**Protein content of the dissected esophagus region of adult male Schistosoma mansoni [1-449 of 2249]**

Adult blood flukes were recovered from infected mice, and the esophageal region was dissected from male worms under a stereomicroscope. The schistosome esophagus is lined by glands that secrete micro-exon gene (MEG) proteins and other factors into the lumen as blood is ingested. These secretions are of interest as vaccine candidates because protective antibodies in self-curing macaques target them.

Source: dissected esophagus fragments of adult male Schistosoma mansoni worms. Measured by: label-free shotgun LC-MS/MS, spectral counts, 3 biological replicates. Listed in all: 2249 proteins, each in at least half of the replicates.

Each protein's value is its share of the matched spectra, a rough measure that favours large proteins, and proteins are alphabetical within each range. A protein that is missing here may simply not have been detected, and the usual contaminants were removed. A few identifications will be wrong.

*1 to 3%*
- Paramyosin (A0A3Q0KD88)
- Paramyosin (A0A3Q0KIL4)
- Basement membrane-specific heparan sulfate proteoglycan core protein (A0A5K4F322)
- Actin-2 (P53471)

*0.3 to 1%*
- Filamin (A0A3Q0KB95)
- Heat shock protein HSP60, putative (A0A3Q0KC41)
- 200-kDa GPI-anchored surface glycoprotein (A0A3Q0KCT5)
- Tubulin beta chain (A0A3Q0KDZ1)
- Tropomyosin-2 (A0A3Q0KE08)
- Paramyosin (A0A3Q0KFC9)
- Pyruvate kinase (A0A3Q0KH21)
- Putative heat shock protein (A0A3Q0KHG3)
- Calcium-transporting ATPase (A0A3Q0KMK3)
- Alpha-1,4 glucan phosphorylase (A0A3Q0KNL7)
- Spectrin beta chain (A0A3Q0KNV9)
- Dynein heavy chain, cytoplasmic (A0A3Q0KQP0)
- Fer-1-related (A0A5K4EP41)
- Calpain catalytic domain-containing protein (A0A5K4EZY6)
- transketolase (A0A5K4F1T0)
- Heat shock protein 70 (A0A5K4F1Y0)
- Titin (A0A5K4F423)
- Glutathione transferase (A0A5K4F481)
- Erythrocyte membrane protein, putative (A0A5K4F7L8)
- Spectrin alpha chain (A0A5K4F8H0)
- HATPase_c domain-containing protein (A0A5K4FAB9)
- LLGL domain-containing protein (A0A5K4FD99)
- Nesprin-1 (A0A5K4FDD3)
- Heat shock protein 70 (Hsp70)-4, putative (C4QFX9)
- Enolase (ENO)
- Putative talin (G4V654)
- Elongation factor 1-alpha (G4VAD2)
- Malate dehydrogenase (G4VBJ0)
- Glyceraldehyde-3-phosphate dehydrogenase (P20287)
- Fructose-bisphosphate aldolase (P53442)
- Taurocyamine kinase (Smp_194770)

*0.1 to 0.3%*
- Kinesin light chain (A0A3Q0KB93)
- Ornithine aminotransferase (A0A3Q0KBD1)
- Kinesin heavy chain (A0A3Q0KBF8)
- Glycogen debranching enzyme (A0A3Q0KC14)
- Mitochondrial-processing peptidase subunit beta (A0A3Q0KC72)
- Guanine nucleotide-binding protein subunit beta (A0A3Q0KC86)
- Beta'-coat protein (A0A3Q0KCM5)
- T-complex protein 1 subunit alpha (A0A3Q0KCS6)
- Centrosomal protein of 162 kDa (A0A3Q0KD41)
- Low-density lipoprotein receptor (Ldl) (A0A3Q0KD55)
- Calreticulin (A0A3Q0KDW8)
- Putative alpha-actinin (A0A3Q0KE94)
- Paramyosin (A0A3Q0KEE5)
- ATP synthase subunit beta (A0A3Q0KEM2)
- Glycine--tRNA ligase (A0A3Q0KEV1)
- T-complex protein 1 subunit gamma (A0A3Q0KEY1)
- ATP-dependent 6-phosphofructokinase (A0A3Q0KF43)
- dynamin GTPase (A0A3Q0KF72)
- 2-oxoglutarate dehydrogenase complex component E1 (A0A3Q0KF78)
- Putative myosin light chain 1 (A0A3Q0KF84)
- LIMPETin; Putative four and A half lim domains (A0A3Q0KFL6)
- Aconitate hydratase, mitochondrial (A0A3Q0KGR3)
- Annexin (A0A3Q0KHN3)
- WD-repeat protein, putative (A0A3Q0KHR2)
- ADP/ATP translocase (A0A3Q0KI71)
- Ubiquitin carboxyl-terminal hydrolase 7 (A0A3Q0KIU5)
- Family C2 unassigned peptidase (C02 family) (A0A3Q0KJ03)
- ANK_REP_REGION domain-containing protein (A0A3Q0KJ74)
- Putative heat shock protein 70 (Hsp70) (A0A3Q0KK62)
- Arrestin_C domain-containing protein (A0A3Q0KKE8)
- Glycerol-3-phosphate dehydrogenase (A0A3Q0KKE9)
- Coatomer subunit beta (A0A3Q0KKR9)
- LIM zinc-binding domain-containing protein (A0A3Q0KKZ5)
- Calponin (A0A3Q0KL35)
- glutamate synthase (NADH) (A0A3Q0KL96)
- Sodium/potassium-transporting ATPase subunit alpha (A0A3Q0KLP2)
- Cell polarity protein (A0A3Q0KLP9)
- Putative microtubule-associated protein (A0A3Q0KMF7)
- Proline--tRNA ligase (A0A3Q0KMZ1)
- Galectin domain-containing protein (A0A3Q0KNB5)
- Pyruvate carboxylase (A0A3Q0KND4)
- Putative ankyrin 2,3/unc44 (A0A3Q0KP19)
- H(+)-transporting two-sector ATPase (A0A3Q0KP48)
- Hepatopoietin-A (A0A3Q0KP79)
- Reticulocalbin-3 (A0A3Q0KPD3)
- T-complex protein 1 subunit eta (A0A3Q0KPW4)
- Clathrin heavy chain (A0A3Q0KQD5)
- Uncharacterized protein (A0A3Q0KRF9)
- E1 ubiquitin-activating enzyme (A0A3Q0KRK3)
- Ryanodine receptor related (A0A3Q0KS03)
- protein disulfide-isomerase (A0A3Q0KSZ2)
- Transforming growth factor-beta-induced protein ig-h3 (A0A3Q0KT37)
- Troponin t, invertebrate, putative (A0A3Q0KTQ3)
- TMF_TATA_bd domain-containing protein (A0A3Q0KU06)
- SPRY domain containing protein (A0A3Q0KUE6)
- Actin (A0A3Q0KUT3)
- Smp_202690 (A0A3Q0KV25)
- Putative vacuolar protein sorting 26, vps26 (A0A3Q0KV65)
- Citrate synthase (A0A3Q0KVH9)
- Hypoxia up-regulated protein 1 (A0A5K4EHY0)
- Pyruvate dehydrogenase E1 component subunit alpha (A0A5K4EI18)
- Bravo_FIGEY domain-containing protein (A0A5K4ELB7)
- DUF4139 domain-containing protein (A0A5K4EPR3)
- DH domain-containing protein (A0A5K4ESM2)
- Egf-like domain protein (A0A5K4ESR8)
- Metallo-beta-lactamase domain-containing protein 1 (A0A5K4F0M2)
- KH domain-containing protein (A0A5K4F190)
- TGc domain-containing protein (A0A5K4F232)
- Coatomer subunit alpha (A0A5K4F234)
- Major egg antigen (A0A5K4F2D7)
- Protein CASC3 (A0A5K4F2I5)
- TROVE domain-containing protein (A0A5K4F375)
- Major egg antigen (A0A5K4F387)
- RRM domain-containing protein (A0A5K4F3L3)
- Kettin/titin-related protein (A0A5K4F3S2)
- Calcium-transporting ATPase (A0A5K4F3X6)
- Staphylococcal nuclease domain-containing protein (A0A5K4F452)
- SH3_10 domain-containing protein (A0A5K4F489)
- Major vault protein (A0A5K4F4G0)
- SH2 domain-containing protein (A0A5K4F5P4)
- Filamin-related (A0A5K4F659)
- Tyrosinase_Cu-bd domain-containing protein (A0A5K4F665)
- PwLAP aminopeptidase (M17 family) (A0A5K4F847)
- ANK_REP_REGION domain-containing protein (A0A5K4F8D2)
- Glutathione S-transferase class-mu 26 kDa isozyme (A0A5K4F8U1)
- Tr-type G domain-containing protein (A0A5K4F8X9)
- FERM domain-containing protein (A0A5K4F9X8)
- Large ribosomal subunit protein eL6 (A0A5K4FBP0)
- EF-hand domain-containing protein (A0A5K4FCA5)
- Calcium-binding protein, putative (A0A5K4FCK1)
- Peptidase_M16 domain-containing protein (A0A5K4FD16)
- Hemicentin-1 (A0A5K4FDL1)
- Laminin subunit alpha-1 (A0A5K4FDV5)
- Basement membrane-specific heparan sulfate proteoglycan core protein (A0A5K4FE25)
- ZU5 domain-containing protein (A0A5K4FE98)
- LTD domain-containing protein (A0A5K4FFR4)
- Neuroblast differentiation-associated protein AHNAK (A0A913KUR9)
- Tegument antigen (A12)
- Ubiquitin-ribosomal protein eS31 fusion protein (c12516_g1_i1)
- Annexin B2 (C3VEV0)
- Cathepsin B-like cysteine proteinase (cb2)
- Leucine aminopeptidase 1 (D6BNU4)
- Dynein light chain (DLC)
- Calmodulin 1 (E9LZR7)
- Myosin regulatory light chain, putative (G4LUD9)
- Calponin (G4LUS0)
- Thimet oligopeptidase (M03 family) (G4LW91)
- Vacuolar proton pump subunit B (G4LWA8)
- Aldehyde dehydrogenase,putative (G4LWI3)
- Dolichyl-diphosphooligosaccharide--protein glycosyltransferase subunit 2 (G4LWX4)
- DUF3800 domain-containing protein (G4LX23)
- Elongation factor 1-gamma, putative (G4LXB1)
- RNA helicase (G4LXB6)
- Aldo-keto reductase, putative (G4LXS0)
- Succinate dehydrogenase [ubiquinone] flavoprotein subunit, mitochondrial (G4LY63)
- Protein disulfide-isomerase (G4LYC3)
- Glucosidase II subunit alpha (G4M039)
- vesicle-fusing ATPase (G4M0P7)
- Voltage-dependent anion-selective channel,putative (G4M1U8)
- Putative chaperonin containing t-complex protein 1, zeta subunit, tcpz (G4V5L4)
- Triosephosphate isomerase (G4V6B9)
- Putative titin (G4V6G9)
- phosphoenolpyruvate carboxykinase (GTP) (G4V721)
- Elongation factor Tu (G4V780)
- Malate dehydrogenase (G4V7Z7)
- Putative hsp40, subfamily A, members 1,2,4 (G4V805)
- Putative heat shock protein (G4V8X9)
- Putative heat shock protein 70 (Hsp70) (G4V910)
- Glutamine synthetase (G4V9E4)
- Thymosin beta (G4VAQ2)
- Putative alpha-actinin (G4VBW4)
- Dihydrolipoyl dehydrogenase (G4VCN8)
- peptidylprolyl isomerase (G4VD59)
- UDP-glucose 4-epimerase (G4VEM1)
- dihydropyrimidinase (G4VES1)
- T-complex protein 1 subunit epsilon (G4VF75)
- Protein disulfide-isomerase (G4VFC2)
- Putative troponin I (G4VGQ7)
- T-complex protein 1 subunit delta (G4VHD9)
- Annexin (G4VI62)
- Annexin (G4VI63)
- Putative gelsolin (G4VIJ1)
- Putative universal stress protein (G4VIW9)
- Putative 60s ribosomal protein L4 (G4VJ35)
- Putative crp1/csrp1/crip1 (G4VJG3)
- Putative heat shock protein 70 (Hsp70)-interacting protein (G4VJJ1)
- ATP synthase subunit alpha (G4VLJ0)
- Vesicle-fusing ATPase (G4VMW9)
- Putative merlin/moesin/ezrin/radixin (G4VND1)
- Glucose-6-phosphate isomerase (G4VPH5)
- Stress-induced-phosphoprotein 1 (G4VPU9)
- DnaJ homolog subfamily B member 13 (G4VQD2)
- T-complex protein 1 subunit beta (G4VQK1)
- L-lactate dehydrogenase (G4VQZ5)
- Putative p30 dbc protein (G4VSY1)
- Major tegumental antigen SM15 (GSM70)
- 14 kDa fatty acid-binding protein (P29498)
- Tropomyosin-1 (P42637)
- Actin-1 (P53470)
- Phosphoglycerate kinase (PGK)
- SmIrV1 protein (Q04702)
- 14-3-3 protein homolog 1 (Q26540)
- Peptidyl-prolyl cis-trans isomerase (Q26565)
- 14-3-3 epsilon 2 (Q95W36)
- 14-3-3 epsilon (Q9U491)
- Tubulin alpha chain (sat1)
- Sm 20.8 (Sm 20.8)
- Antigen Sm21.7 (SM21.7)
- Calcium-transporting ATPase (SMA1)
- Adenylate kinase 2 (Smp_061940)
- Annexin B22 (Smp_074150)
- 2,3-bisphosphoglycerate-dependent phosphoglycerate mutase (Smp_096760)
- Superoxide dismutase [Cu-Zn] (SOD)
- Prolyl endopeptidase (W8GKU3)

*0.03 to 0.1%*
- RRM domain-containing protein (A0A146MGA5)
- 26S proteasome non-ATPase regulatory subunit 2 (A0A3Q0KB89)
- Glyoxalase domain-containing protein 4 (A0A3Q0KBH1)
- Pyruvate dehydrogenase E1 component subunit beta (A0A3Q0KBK2)
- Putative elongation factor-1 beta,delta (A0A3Q0KBP0)
- NADH dehydrogenase [ubiquinone] flavoprotein 1, mitochondrial (A0A3Q0KC95)
- calcium/calmodulin-dependent protein kinase (A0A3Q0KCB8)
- CD36-like class B scavenger receptor (A0A3Q0KCC0)
- Coronin (A0A3Q0KCF9)
- Adducin related protein (A0A3Q0KCL7)
- Fragile X related 2, frx2 (A0A3Q0KCP9)
- Putative trimeric G-protein alpha o subunit (A0A3Q0KCR4)
- Glycogen [starch] synthase (A0A3Q0KCW2)
- Phosphatidylinositol-4,5-bisphosphate 4-phosphatase (A0A3Q0KD87)
- Rab GTPase domain-containing protein (A0A3Q0KDD7)
- Elongation factor 1-beta, putative (A0A3Q0KDY8)
- Rna-binding ras-gap sh3 binding protein related (A0A3Q0KDZ3)
- AP complex subunit beta (A0A3Q0KED0)
- Fimbrin, putative (A0A3Q0KEJ8)
- Sh3-containing grb2-like protein 3 (Endophilin III) (A0A3Q0KEK2)
- Putative heterogeneous nuclear ribonucleoprotein (A0A3Q0KF16)
- Putative far upstream (Fuse) binding protein (A0A3Q0KF74)
- HTH La-type RNA-binding domain-containing protein (A0A3Q0KF80)
- Putative 60s ribosomal protein L3 (A0A3Q0KFH7)
- Putative heterogeneous nuclear ribonucleoprotein (A0A3Q0KG14)
- Agenet-like domain-containing protein (A0A3Q0KGB7)
- Oxysterol-binding protein (A0A3Q0KGE2)
- Sulfide:quinone oxidoreductase, mitochondrial (A0A3Q0KGN3)
- Serpin, putative (A0A3Q0KGR1)
- Aspartate aminotransferase (A0A3Q0KGY5)
- Putative rhoptry associated membrane antigen (A0A3Q0KHA7)
- B41 domain-containing protein (A0A3Q0KHF0)
- AP-2 complex subunit alpha (A0A3Q0KHN0)
- Uncharacterized protein (A0A3Q0KHR9)
- dihydropyrimidinase (A0A3Q0KI64)
- Protein kinase (A0A3Q0KIA3)
- Putative programmed cell death 6-interacting protein (A0A3Q0KIV9)
- Putative macroglobulin/complement (A0A3Q0KJ08)
- 1,4-alpha-glucan branching enzyme (A0A3Q0KJC9)
- Protein transport protein SEC23 (A0A3Q0KJQ2)
- long-chain-fatty-acid--CoA ligase (A0A3Q0KJU6)
- Dihydrolipoyllysine-residue succinyltransferase component of 2-oxoglutarate dehydrogenase complex, mitochondrial (A0A3Q0KJW2)
- Lysine--tRNA ligase (A0A3Q0KK01)
- Dolichyl-diphosphooligosaccharide--protein glycosyltransferase subunit 1 (A0A3Q0KK07)
- 26S proteasome regulatory subunit 8 (A0A3Q0KKA3)
- Endostatin domain-containing protein (A0A3Q0KKZ7)
- alanine transaminase (A0A3Q0KLR5)
- Putative syntaxin binding protein-1,2,3 (A0A3Q0KLU6)
- UTP--glucose-1-phosphate uridylyltransferase (A0A3Q0KM39)
- Putative brefeldin A-inhibited guanine nucleotide-exchange protein (A0A3Q0KMF2)
- Glycine amidinotransferase (A0A3Q0KNU0)
- Putative four and A half lim domains (A0A3Q0KNU4)
- Dynactin subunit 1 (A0A3Q0KPL2)
- CLASP_N domain-containing protein (A0A3Q0KPP7)
- Serine/threonine kinase (A0A3Q0KQ72)
- Pentatricopeptide repeat-containing protein (A0A3Q0KQE9)
- Ras-associating domain-containing protein (A0A3Q0KQU8)
- TROVE domain-containing protein (A0A3Q0KQW3)
- Putative WD-repeat protein (A0A3Q0KRN3)
- Afg3-like protein 2 (M41 family) (A0A3Q0KS05)
- Putative endophilin B1 (A0A3Q0KS21)
- Succinate--CoA ligase (A0A3Q0KS94)
- DUF3421 domain-containing protein (A0A3Q0KSA4)
- HECT-type E3 ubiquitin transferase (A0A3Q0KSC8)
- SPARC_Ca_bdg domain-containing protein (A0A3Q0KSU7)
- DNA damage-binding protein 1 (A0A3Q0KTB3)
- Small ribosomal subunit protein uS2 (A0A3Q0KTS6)
- Putative arf gtpase-activating protein (A0A3Q0KTV1)
- Putative gelsolin (A0A3Q0KUI2)
- dihydropyrimidinase (A0A3Q0KUM2)
- Putative p30 dbc protein (A0A3Q0KUN0)
- Isocitrate dehydrogenase (A0A3Q0KUU4)
- Dynein light chain (A0A3Q0KV39)
- Putative rab15, 13, 10, 1, 35, 5, and (A0A3Q0KV72)
- Proteasome subunit alpha type-6 (A0A3Q0KVA6)
- Acetyltransferase component of pyruvate dehydrogenase complex (A0A3Q0KVD6)
- Prolyl oligopeptidase (S09 family) (A0A3Q0KVF2)
- Gynecophoral canal protein (A0A3Q0KVH0)
- VPS13C protein, putative (A0A5K4EB16)
- Epidermal growth factor receptor kinase substrate eps8-related protein (A0A5K4ED01)
- Putative elongin B (A0A5K4EHA3)
- Succinate dehydrogenase [ubiquinone] iron-sulfur subunit, mitochondrial (A0A5K4EI03)
- Eukaryotic translation initiation factor 2c,putative (A0A5K4EIZ2)
- PDZ domain-containing protein (A0A5K4ETE6)
- RRM domain-containing protein (A0A5K4EZF5)
- Acyl-coenzyme A thioesterase 8 (A0A5K4F0G6)
- C2H2-type domain-containing protein (A0A5K4F0M7)
- IMD domain-containing protein (A0A5K4F137)
- Dehydrogenase/reductase SDR family member 1 (A0A5K4F1L1)
- Actin-related protein 2/3 complex subunit (A0A5K4F1Q8)
- Dimethylargininase (A0A5K4F1Q9)
- Transcriptional cofactor CA150 (A0A5K4F278)
- Titin (A0A5K4F2F1)
- Serine/threonine-protein phosphatase 4 regulatory subunit 4-like (A0A5K4F325)
- LLGL domain-containing protein (A0A5K4F378)
- C2 domain-containing protein (A0A5K4F3F5)
- Mitochondrial proton/calcium exchanger protein (A0A5K4F3M2)
- 16 kDa calcium-binding protein (A0A5K4F4R6)
- PKS_ER domain-containing protein (A0A5K4F542)
- Ubiquitin associated protein 2 (A0A5K4F6F3)
- Dyp-type peroxidase (A0A5K4F6L3)
- threonine--tRNA ligase (A0A5K4F761)
- Coatomer subunit delta (A0A5K4F7M2)
- Tetraspanin (A0A5K4F8N6)
- 6-phosphogluconate dehydrogenase, decarboxylating (A0A5K4F8U0)
- Calcium-transporting ATPase (A0A5K4FAG2)
- Ig-like domain-containing protein (A0A5K4FAN4)
- Vigilin (A0A5K4FAU6)
- LTD domain-containing protein (A0A5K4FB57)
- Tropomyosin-1 (A0A5K4FBW8)
- Large ribosomal subunit protein uL18 (A0A5K4FC15)
- Prohibitin (A0A5K4FC32)
- 26S proteasome non-ATPase regulatory subunit 1 (A0A5K4FCI3)
- Glutathione S-transferase 3, mitochondrial (A0A5K4FCX1)
- Uncharacterized protein (A0A5K4FCX7)
- SH2 domain-containing protein (A0A5K4FCX8)
- phosphoglucomutase (alpha-D-glucose-1,6-bisphosphate-dependent) (A0A5K4FE41)
- Transgelin (A0AA82MJX1)
- Integrin beta (beta-Int1)
- dTMP kinase (C4PXA6)
- Sodium/potassium ATPase1 beta subunit (C4PY08)
- Ras-related protein Rab-14 (C4PY91)
- 60S acidic ribosomal protein P0 (C4PZS5)
- Uncharacterized protein (C4Q310)
- 40S ribosomal protein S3 (C4Q4Q6)
- Glycerol-3-phosphate dehydrogenase (C4Q5J8)
- Ig domain-containing protein (C4Q5U5)
- Putative cytochrome C oxidase polypeptide vib (C4Q820)
- Lupus la ribonucleoprotein, putative (C4QIH2)
- cGMP-dependent protein kinase 1 (cGK1)
- 14-3-3 protein, putative (G4LUI7)
- cAMP-dependent protein kinase type II regulatory subunit (G4LV34)
- HEAT repeat protein (G4LVD2)
- Adenylyl cyclase-associated protein (G4LVI8)
- Actin, putative (G4LW08)
- Laminin beta chain-related (G4LWP4)
- 14-3-3 protein, putative (G4LWW0)
- Asparagine--tRNA ligase, cytoplasmic (G4LWW1)
- Cofilin, actophorin, putative (G4LX89)
- DUF3421 domain-containing protein (G4LX94)
- NADH-cytochrome b5 reductase (G4LXR9)
- Large ribosomal subunit protein uL2 (G4LY29)
- Set, putative (G4LY72)
- Serpin, putative (G4LYU6)
- Nuclear migration protein nudC (G4LYV3)
- ATP synthase subunit d, mitochondrial (G4LYX7)
- Glutamate dehydrogenase (G4LYZ1)
- dolichyl-diphosphooligosaccharide--protein glycotransferase (G4LZ93)
- Cofilin (G4LZY0)
- Hsp90 chaperone protein kinase-targeting subunit (G4LZY4)
- Leukotriene A4 hydrolase (M01 family) (G4M023)
- Small ribosomal subunit protein eS1 (G4M051)
- Vacuolar ATP synthase subunit e, putative (G4M0F7)
- 60S ribosomal protein L10, putative (G4M0K4)
- 26S protease regulatory subunit 6a, putative (G4M0R9)
- GMP synthase (glutamine-hydrolyzing) (G4M0Y0)
- Glutathione transferase (G4M1D8)
- Eukaryotic translation initiation factor 3 subunit A (G4V5Q4)
- Putative 40s ribosomal protein S5 (G4V605)
- Reticulocalbin-3 (G4V611)
- Histone H2B (G4V6E9)
- Coatomer subunit gamma (G4V6J3)
- RNA helicase (G4V6L7)
- Phosphate carrier protein, mitochondrial (G4V6T6)
- Sh3 domain grb2-like protein B1 (Endophilin B1) (G4V6X1)
- GTP-binding nuclear protein (G4V793)
- Putative rna binding motif protein 4,lark (G4V7B4)
- 3'(2'),5'-bisphosphate nucleotidase 1 (G4V7H0)
- DUF3421 domain-containing protein (G4V7P2)
- Adducin related protein (G4V7X9)
- RNA helicase (G4V825)
- PDZ domain-containing protein (G4V895)
- Putative collagen alpha-1(V) chain (G4V8A8)
- 26S proteasome regulatory subunit 7 (G4V969)
- 26S proteasome regulatory subunit 6B (G4V9B5)
- Inosine-5'-monophosphate dehydrogenase (G4V9I5)
- 40S ribosomal protein S12 (G4VAJ9)
- fumarate hydratase (G4VB23)
- Rab GDP dissociation inhibitor (G4VC25)
- Rab GDP dissociation inhibitor (G4VC26)
- Putative fatty acid binding protein (G4VCN1)
- Eukaryotic translation initiation factor 5A (G4VDD2)
- 40S ribosomal protein S7 (G4VDK2)
- Family C56 non-peptidase homologue (C56 family) (G4VDR4)
- Caprin-1 (G4VEP8)
- Peptidyl-prolyl cis-trans isomerase (G4VFQ0)
- small monomeric GTPase (G4VFV4)
- Dipeptidyl peptidase 3 (G4VG40)
- Small ribosomal subunit protein uS13 (G4VH28)
- Succinate--CoA ligase (G4VI16)
- serine--tRNA ligase (G4VIZ9)
- Putative tropomodulin (G4VJX4)
- ATP synthase subunit b (G4VJX8)
- Rho GDP-dissociation inhibitor-related (G4VK76)
- Putative vesicle-associated membrane protein (Vamp) (G4VKP4)
- Clathrin light chain (G4VKR5)
- HABP4_PAI-RBP1 domain-containing protein (G4VL28)
- 10 kDa heat shock protein, mitochondrial (G4VML2)
- Anion exchange protein (G4VMR3)
- Putative aldehyde dehydrogenase (G4VN20)
- Cytochrome b-c1 complex subunit Rieske, mitochondrial (G4VNI0)
- Alanine--tRNA ligase (G4VNT2)
- Putative pdz and lim domain protein (G4VPH8)
- T-complex protein 1 subunit theta (G4VPS5)
- Signal recognition particle subunit SRP68 (G4VPU6)
- Polyadenylate-binding protein (G4VQ61)
- carbonyl reductase (NADPH) (G4VQT7)
- hydroxyacylglutathione hydrolase (G4VRK1)
- Putative rab-2,4,14 (G4VRU0)
- Prohibitin (G4VS58)
- 40S ribosomal protein S4 (G4VS96)
- Mucin-5AC-like (G4VSD6)
- Putative 26s protease regulatory subunit S10b (G4VTJ6)
- MIF4G domain-containing protein (G4VTK4)
- HSac2 domain-containing protein (G4VTM0)
- Small ribosomal subunit protein uS4 (G4VTQ8)
- Glucose transport protein (GTP1)
- S-methyl-5'-thioadenosine phosphorylase (I0B503)
- Putative profilin splice variant 4 (PFN1)
- 16 kDa calcium-binding protein (Q07167)
- Nuclear transport factor 2 (Q15ES0)
- Cytochrome c-like protein (Q15EU2)
- Hexokinase (Q26609)
- Arginase (Q6WVP6)
- peptidylprolyl isomerase (Q8MTB4)
- Small ribosomal subunit protein RACK1 (Q8T6T3)
- Thioredoxin (Q8T9N5)
- Probable dynein light chain (Q94748)
- Eukaryotic translation initiation factor 2 subunit 1 (Q95W35)
- Histone H4 (Q9GSS8)
- UV excision repair protein RAD23 (Rad23)
- Rho GTPase (Rho1)
- 26S proteasome subunit ATPase 4 (RPT4)
- Venom allergen-like protein 6 (Sm-VAL 6)
- thioredoxin-disulfide reductase (NADPH) (Smp_048430)
- Adenylate kinase 1 (Smp_071390)
- Nucleoside diphosphate kinase (Smp_092750)
- Lissencephaly-1 homolog (Smp_129340)
- Thioredoxin peroxidase (TPx-1)
- Thioredoxin peroxidase (TPx-2)

Muscle and cytoskeletal proteins such as paramyosin, actin, tropomyosins, filamin, spectrins and titin lead the list. This reflects the muscular tissue around the esophagus and body wall that comes with the dissected fragment, and spectral counting also favours very large proteins. Glycolytic enzymes (enolase, aldolase, GAPDH, pyruvate kinase) are also prominent, while the esophageal gland protein MEG-4 is detected only at a low level.